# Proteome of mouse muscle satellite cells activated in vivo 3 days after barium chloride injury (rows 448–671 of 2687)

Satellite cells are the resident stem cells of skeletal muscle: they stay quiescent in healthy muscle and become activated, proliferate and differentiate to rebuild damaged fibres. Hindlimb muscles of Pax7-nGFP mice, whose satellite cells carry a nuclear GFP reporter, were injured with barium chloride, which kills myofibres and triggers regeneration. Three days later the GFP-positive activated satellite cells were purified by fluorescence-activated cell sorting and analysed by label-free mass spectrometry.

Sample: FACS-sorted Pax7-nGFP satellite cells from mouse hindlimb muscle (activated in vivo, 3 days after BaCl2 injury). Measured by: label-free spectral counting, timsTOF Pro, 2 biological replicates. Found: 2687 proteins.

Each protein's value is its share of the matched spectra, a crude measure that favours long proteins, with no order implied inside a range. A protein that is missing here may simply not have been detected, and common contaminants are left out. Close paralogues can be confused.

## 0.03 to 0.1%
Acaa1a (3-ketoacyl-CoA thiolase A, peroxisomal); Acaca (Acetyl-CoA carboxylase 1); Acat1 (Acetyl-CoA acetyltransferase, mitochondrial); Acin1 (Apoptotic chromatin condensation inducer in the nucleus); Actr1a (Alpha-centractin); Actr2 (Actin-related protein 2); Actr3 (Actin-related protein 3); Aimp1 (Aminoacyl tRNA synthase complex-interacting multifunctional protein 1); Alyref (THO complex subunit 4); Anxa11 (Annexin A11); Anxa4 (Annexin A4); Anxa5 (Annexin A5); Apex1 (DNA repair nuclease/redox regulator APEX1); Api5 (Apoptosis inhibitor 5); Arcn1 (Coatomer subunit delta); Arf5 (ADP-ribosylation factor 5); Atp2b1 (Plasma membrane calcium-transporting ATPase 1); Atp5f1c (ATP synthase F(1) complex subunit gamma, mitochondrial); Atp5po (ATP synthase peripheral stalk subunit OSCP, mitochondrial); Birc6 (Dual E2 ubiquitin-conjugating enzyme/E3 ubiquitin-protein ligase BIRC6).
Bub3 (Mitotic checkpoint protein BUB3); Bzw1 (eIF5-mimic protein 2); C4b (Complement C4-B); Cacybp (Calcyclin-binding protein); Capza2 (F-actin-capping protein subunit alpha-2); Capzb (F-actin-capping protein subunit beta); Cd44 (CD44 antigen); Cdc37 (Hsp90 co-chaperone Cdc37); Cdc5l (Cell division cycle 5-like protein); Ckm (Creatine kinase M-type); Cnn3 (Calponin-3); Copg1 (Coatomer subunit gamma-1); Cops2 (COP9 signalosome complex subunit 2); Coro1c (Coronin-1C); Cox4i1 (Cytochrome c oxidase subunit 4 isoform 1, mitochondrial); Cp (Ceruloplasmin); Crip2 (Cysteine-rich protein 2); Csnk2a1 (Casein kinase II subunit alpha); Ctnnb1 (Catenin beta-1); Ctps1 (CTP synthase 1).
Cttn (Src substrate cortactin); Cyc1 (Cytochrome c1, heme protein, mitochondrial); Cycs (Cytochrome c, somatic); Ddost (Dolichyl-diphosphooligosaccharide--protein glycosyltransferase 48 kDa subunit); Ddx18 (ATP-dependent RNA helicase DDX18); Ddx19a (ATP-dependent RNA helicase DDX19A); Ddx27 (Probable ATP-dependent RNA helicase DDX27); Ddx39b (Spliceosome RNA helicase Ddx39b); Dkc1 (H/ACA ribonucleoprotein complex subunit DKC1); Dld (Dihydrolipoyl dehydrogenase, mitochondrial); Dnaja2 (DnaJ homolog subfamily A member 2); Dnajc7 (DnaJ homolog subfamily C member 7); Dock7 (Dedicator of cytokinesis protein 7); Dpp3 (Dipeptidyl peptidase 3); Drg1 (Developmentally-regulated GTP-binding protein 1); Edc4 (Enhancer of mRNA-decapping protein 4); Ehd1 (EH domain-containing protein 1); Eif3f (Eukaryotic translation initiation factor 3 subunit F); Eif3h (Eukaryotic translation initiation factor 3 subunit H); Eif3i (Eukaryotic translation initiation factor 3 subunit I).
Eif3j1/Eif3j2 (Eukaryotic translation initiation factor 3 subunit J-A); Eif4b (Eukaryotic translation initiation factor 4B); Eif5b (Eukaryotic translation initiation factor 5B); Elavl1 (ELAV-like protein 1); Epb41l2 (Band 4.1-like protein 2); Erh (Enhancer of rudimentary homolog); Esyt1 (Extended synaptotagmin-1); Etf1 (Eukaryotic peptide chain release factor subunit 1); F2 (Prothrombin); Fabp5 (Fatty acid-binding protein 5); Fh (Fumarate hydratase, mitochondrial); Flii (Protein flightless-1 homolog); Fxr1 (RNA-binding protein FXR1); Gemin5 (Gem-associated protein 5); Glod4 (Glyoxalase domain-containing protein 4); Glrx3 (Glutaredoxin-3); Gnai2 (Guanine nucleotide-binding protein G(i) subunit alpha-2); Gnl3 (Guanine nucleotide-binding protein-like 3); Gspt1 (Eukaryotic peptide chain release factor GTP-binding subunit ERF3A); Gtpbp4 (GTP-binding protein 4).
H1-1 (Histone H1.1); Hk2 (Hexokinase-2); Hnrnpll (Heterogeneous nuclear ribonucleoprotein L-like); Hsd17b12 (Very-long-chain 3-oxoacyl-CoA reductase); Hspe1 (10 kDa heat shock protein, mitochondrial); Iars2 (Isoleucine--tRNA ligase, mitochondrial); Ilf2 (Interleukin enhancer-binding factor 2); Ilf3 (Interleukin enhancer-binding factor 3); Itga7 (Integrin alpha-7); Kif4 (Chromosome-associated kinesin KIF4); Larp1 (La-related protein 1); Lgals3 (Galectin-3); Lta4h (Leukotriene A-4 hydrolase); Lyar (Cell growth-regulating nucleolar protein); Macroh2a1 (Core histone macro-H2A.1); Mapre1 (Microtubule-associated protein RP/EB family member 1); Mat2a (S-adenosylmethionine synthase isoform type-2); Mdh1 (Malate dehydrogenase, cytoplasmic); Metap2 (Methionine aminopeptidase 2); Myef2 (Myelin expression factor 2).
Myg1 (MYG1 exonuclease); Myh10 (Myosin-10); Nap1l1 (Nucleosome assembly protein 1-like 1); Napa (Alpha-soluble NSF attachment protein); Ncbp1 (Nuclear cap-binding protein subunit 1); Ndufv2 (NADH dehydrogenase [ubiquinone] flavoprotein 2, mitochondrial); Niban2 (Protein Niban 2); Nid1 (Nidogen-1); Nolc1 (Nucleolar and coiled-body phosphoprotein 1); Nop2 (28S rRNA (cytosine-C(5))-methyltransferase); Npepps (Puromycin-sensitive aminopeptidase); Nsfl1c (NSFL1 cofactor p47); Nudc (Nuclear migration protein nudC); Nup133 (Nuclear pore complex protein Nup133); Nup98 (Nuclear pore complex protein Nup98-Nup96); Ola1 (Obg-like ATPase 1); Parp1 (Poly [ADP-ribose] polymerase 1); Pcbp2 (Poly(rC)-binding protein 2); Pdcd6ip (Programmed cell death 6-interacting protein); Pdhb (Pyruvate dehydrogenase E1 component subunit beta, mitochondrial).
Pds5a (Sister chromatid cohesion protein PDS5 homolog A); Pfkp (ATP-dependent 6-phosphofructokinase, platelet type); Pgd (6-phosphogluconate dehydrogenase, decarboxylating); Phb2 (Prohibitin-2); Pitrm1 (Presequence protease, mitochondrial); Plaa (Phospholipase A-2-activating protein); Pold1 (DNA polymerase delta catalytic subunit); Polr2a (DNA-directed RNA polymerase II subunit RPB1); Ppfibp1 (Liprin-beta-1); Ppib (Peptidyl-prolyl cis-trans isomerase B); Prdx3 (Thioredoxin-dependent peroxide reductase, mitochondrial); Prpf40a (Pre-mRNA-processing factor 40 homolog A); Prpf6 (Pre-mRNA-processing factor 6); Psip1 (PC4 and SFRS1-interacting protein); Psma2 (Proteasome subunit alpha type-2); Psma3 (Proteasome subunit alpha type-3); Psma6 (Proteasome subunit alpha type-6); Psmb1 (Proteasome subunit beta type-1); Psmd12 (26S proteasome non-ATPase regulatory subunit 12); Psmd4 (26S proteasome non-ATPase regulatory subunit 4).
Psme3 (Proteasome activator complex subunit 3); Pum3 (Pumilio homolog 3); Rab1a (Ras-related protein Rab-1A); Rab7a (Ras-related protein Rab-7a); Ranbp1 (Ran-specific GTPase-activating protein); Rangap1 (Ran GTPase-activating protein 1); Rbbp7 (Histone-binding protein RBBP7); Rbm14 (RNA-binding protein 14); Rbm25 (RNA-binding protein 25); Rbm3 (RNA-binding protein 3); Rbmxl1 (RNA binding motif protein, X-linked-like-1); Rhoa (Transforming protein RhoA); Rpa1 (Replication protein A 70 kDa DNA-binding subunit); Rpl10a (Large ribosomal subunit protein uL1); Rpl11 (Large ribosomal subunit protein uL5); Rpl13a (Large ribosomal subunit protein uL13); Rpl14 (Large ribosomal subunit protein eL14); Rpl15 (Large ribosomal subunit protein eL15); Rpl19 (Large ribosomal subunit protein eL19); Rpl27a (Large ribosomal subunit protein uL15).
Rpl28 (Large ribosomal subunit protein eL28); Rpl32 (Large ribosomal subunit protein eL32); Rpl37a (Large ribosomal subunit protein eL43); Rpl9 (Large ribosomal subunit protein uL6); Rps11 (Small ribosomal subunit protein uS17); Rps15a (Small ribosomal subunit protein uS8); Rps17 (Small ribosomal subunit protein eS17); Rps19 (Small ribosomal subunit protein eS19); Rps21 (Small ribosomal subunit protein eS21); Rps24 (Small ribosomal subunit protein eS24); Rtcb (RNA-splicing ligase RtcB homolog); Rtn4 (Reticulon-4); S100a10 (Protein S100-A10); Safb (Scaffold attachment factor B1); Sdhb (Succinate dehydrogenase [ubiquinone] iron-sulfur subunit, mitochondrial); Septin2 (Septin-2); Septin7 (Septin-7); Serpina3k (Serine protease inhibitor A3K); Serpinb6 (Serpin B6); Sf3a3 (Splicing factor 3A subunit 3).
Sgpl1 (Sphingosine-1-phosphate lyase 1); Shmt1 (Serine hydroxymethyltransferase, cytosolic); Smarcc1 (SWI/SNF complex subunit SMARCC1); Smchd1 (Structural maintenance of chromosomes flexible hinge domain-containing protein 1); Smu1 (WD40 repeat-containing protein SMU1); Snrnp70 (U1 small nuclear ribonucleoprotein 70 kDa); Snrpd3 (Small nuclear ribonucleoprotein Sm D3); Snx1 (Sorting nexin-1); Snx5 (Sorting nexin-5); Srp68 (Signal recognition particle subunit SRP68); Srsf3 (Serine/arginine-rich splicing factor 3); Srsf7 (Serine/arginine-rich splicing factor 7); St13 (Hsc70-interacting protein); Stmn1 (Stathmin); Supt5h (Transcription elongation factor SPT5); Tcerg1 (Transcription elongation regulator 1); Tfrc (Transferrin receptor protein 1); Timm13 (Mitochondrial import inner membrane translocase subunit Tim13); Timm44 (Mitochondrial import inner membrane translocase subunit TIM44); Tkt (Transketolase).
Tomm22 (Mitochondrial import receptor subunit TOM22 homolog); Tomm70 (Mitochondrial import receptor subunit TOM70); Top1 (DNA topoisomerase 1); Top2b (DNA topoisomerase 2-beta); Tra2b (Transformer-2 protein homolog beta); Ttll12 (Tubulin--tyrosine ligase-like protein 12); Txnl1 (Thioredoxin-like protein 1); U2surp (U2 snRNP-associated SURP motif-containing protein); Ubap2 (Ubiquitin-associated protein 2); Ubap2l (Ubiquitin-associated protein 2-like); Uhrf1 (E3 ubiquitin-protein ligase UHRF1); Umps (Uridine 5'-monophosphate synthase); Usp15 (Ubiquitin carboxyl-terminal hydrolase 15); Utp20 (Small subunit processome component 20 homolog); Vdac3 (Non-selective voltage-gated ion channel VDAC3); Vps35 (Vacuolar protein sorting-associated protein 35); Wars1 (Tryptophan--tRNA ligase, cytoplasmic); Wdr3 (WD repeat-containing protein 3); Wdr75 (WD repeat-containing protein 75); Xrn2 (5'-3' exoribonuclease 2).
Yars1 (Tyrosine--tRNA ligase, cytoplasmic); Ywhab (14-3-3 protein beta/alpha); Ywhag (14-3-3 protein gamma); Ywhah (14-3-3 protein eta).